== SusD homolog (BT_3568) in Bacteroides thetaiotaomicron ==

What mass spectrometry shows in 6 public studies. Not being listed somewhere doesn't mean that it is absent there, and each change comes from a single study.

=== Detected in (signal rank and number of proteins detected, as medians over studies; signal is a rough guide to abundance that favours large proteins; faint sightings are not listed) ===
cultured cells (Bacteroides thetaiotaomicron with Agathobacter rectalis); rank 480 of 2000 (1 study)
cultured cells; rank 570 of 1900 (4 studies, 180 to 660)

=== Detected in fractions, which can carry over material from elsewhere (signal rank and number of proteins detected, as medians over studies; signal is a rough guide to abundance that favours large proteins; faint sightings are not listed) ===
cultured cells, outer membrane vesicles; rank 42 of 760 (1 study)
cultured cells, membranes; rank 300 of 3200 (1 study)

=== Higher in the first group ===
Bacteroides thetaiotaomicron grown anaerobically in mGAM medium; co-culture with Agathobacter rectalis vs mono-culture: 1.5-fold (n=4)
outer membrane vesicles from cultures of Bacteroides thetaiotaomicron VPI-5482; glucose-6-phosphate dehydrogenase (BT1221) deletion vs wild type: 8.5-fold (n=5)
whole cells of Bacteroides thetaiotaomicron VPI-5482; BT1221 (G6PDH) deletion vs wild type: 18-fold (n=6)
whole cells of Bacteroides thetaiotaomicron VPI-5482; rokA (glucokinase) deletion vs wild type: 21-fold (n=5)
whole cells of Bacteroides thetaiotaomicron VPI-5482; rokA deletion in ppGpp0 background vs ppGpp0 alone: 9.4-fold (n=6)

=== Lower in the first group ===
Bacteroides thetaiotaomicron VPI-5482 cultures in minimal medium; mucin vs glucose as sole carbon source: 1.8-fold (n=3)
total membrane fraction of Bacteroides thetaiotaomicron VPI-5482 cultured anaerobically in rich medium; bamH deletion vs wild type: 2.2-fold (n=3)
whole cells of Bacteroides thetaiotaomicron VPI-5482; ppGpp0 in rokA deletion vs rokA deletion alone: 1.9-fold (n=5)